## Cricetulus griseus I79_019890 – Sorting nexin-6

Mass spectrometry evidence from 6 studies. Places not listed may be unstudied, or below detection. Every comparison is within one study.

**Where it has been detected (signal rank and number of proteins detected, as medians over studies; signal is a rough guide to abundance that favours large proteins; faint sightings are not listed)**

• CHO-K1 cells	#940 of 3700 (4 studies, 520 to 1700)
• V79 cells	#840 of 2200 (1 study)

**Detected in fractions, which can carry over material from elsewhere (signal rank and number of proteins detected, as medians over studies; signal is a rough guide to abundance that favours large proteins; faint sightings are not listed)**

• CHO cells, subcellular fractions pooled	#1200 of 4600 (1 study)